# Rattus norvegicus Slc7a8, Large neutral amino acids transporter small subunit 2 [Q9WVR6]

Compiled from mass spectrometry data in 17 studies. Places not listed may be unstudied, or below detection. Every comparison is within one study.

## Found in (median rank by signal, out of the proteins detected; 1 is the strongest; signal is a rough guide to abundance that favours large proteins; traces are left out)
- kidney — no. 1200 of 7600 (2 studies)
- lateral septum — no. 1300 of 3800 (1 study)
- kidney tubules — no. 1900 of 5900 (1 study)
- glomerulus — no. 2100 of 6200 (1 study)
- cultured neuronal cells — no. 2800 of 6300 (1 study)
- neocortex — no. 2000 of 3300 (1 study)
- hippocampus — no. 3100 of 6800 (4 studies, 1200 to 3500)
- medial amygdala — no. 2900 of 4500 (1 study)
- frontal cortex — no. 3600 of 6700 (1 study)
- neurointermediate lobe of pituitary — no. 3900 of 7400 (2 studies, 3500 to 4200)
- cerebellum molecular layer — no. 3300 of 5100 (1 study)
- spinal cord — no. 4000 of 7100 (1 study)

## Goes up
- 24 h after oleic acid vs before treatment, in lung tissue of rats: 1.6× (n=3)